**Pseudomonas aeruginosa sthA Soluble pyridine nucleotide transhydrogenase**

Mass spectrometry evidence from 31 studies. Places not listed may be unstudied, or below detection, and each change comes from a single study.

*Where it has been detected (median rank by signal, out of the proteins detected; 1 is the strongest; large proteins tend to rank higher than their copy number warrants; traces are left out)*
• pellicle biofilm  #76 of 1800 (1 study)
• cultured cells (Pseudomonas aeruginosa with Pseudomonas phage WCHPA-P1)  #180 of 3400 (1 study)
• cultured cells (Pseudomonas aeruginosa with Pseudomonas phage phiKZ)  #210 of 3000 (2 studies, 200 to 230)
• cultured cells  #270 of 2500 (22 studies, middle half 210 to 330)
• intracellular in epithelial cells (Pseudomonas aeruginosa with Homo sapiens)  #670 of 4200 (1 study)

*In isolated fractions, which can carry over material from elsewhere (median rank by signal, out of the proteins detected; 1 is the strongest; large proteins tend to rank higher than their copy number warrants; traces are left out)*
• cultured cells, extracellular vesicles  #46 of 1500 (2 studies, 26 to 66)
• cultured cells, cell surface  #68 of 930 (1 study)
• cultured cells, soluble fraction  #390 of 2200 (1 study)
• cultured cells, membranes  #860 of 3600 (1 study)

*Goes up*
• Pseudomonas aeruginosa cultured in LB medium to early stationary phase; oxaborole-resistant mutant 10 vs wild type: 1.5-fold (n=4)
• Pseudomonas aeruginosa PA14 liquid cultures; 3 h vs 1 h of growth: 1.9-fold (n=4)

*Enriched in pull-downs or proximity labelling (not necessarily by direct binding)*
• pull-downs from Pseudomonas aeruginosa PAO1 lysate with immobilized DXPS-ABP 1 adducts; DXPS-ABP 1 adduct pull-down vs biotin control: 2-fold (n=3, technical repeats)